Title: manf-1 – Mesencephalic astrocyte-derived neurotrophic factor homolog in Caenorhabditis elegans [Q9N3B0]

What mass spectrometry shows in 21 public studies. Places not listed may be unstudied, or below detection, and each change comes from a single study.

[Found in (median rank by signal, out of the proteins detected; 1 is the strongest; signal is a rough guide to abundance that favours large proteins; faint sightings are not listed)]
young adult; #520 of 5200 (2 studies, 470 to 570)
L4 larva; #930 of 3800 (2 studies, 850 to 1000)
whole body; #1100 of 5100 (7 studies, 650 to 1400)
adult worm; #890 of 2100 (1 study)
whole organism; #1400 of 4100 (6 studies, 140 to 3300)
whole animal; #1500 of 5000 (3 studies, 440 to 3200)
larva; #2100 of 3300 (1 study)

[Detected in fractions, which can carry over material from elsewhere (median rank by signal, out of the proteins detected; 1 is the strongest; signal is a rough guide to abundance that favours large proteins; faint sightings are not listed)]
L4 larva, mitochondria; #500 of 5900 (1 study)
whole-animal lysate, soluble fraction; #940 of 4000 (1 study)

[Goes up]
whole adult Caenorhabditis elegans worms fed E. coli HT115; tif-1A RNAi vs control RNAi at adult day 12: 1.9-fold (n=5)

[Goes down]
whole wild-type Caenorhabditis elegans worms grown on E. coli; metformin (100 mM) vs untreated, in wild-type worms: 1.5-fold (n=3)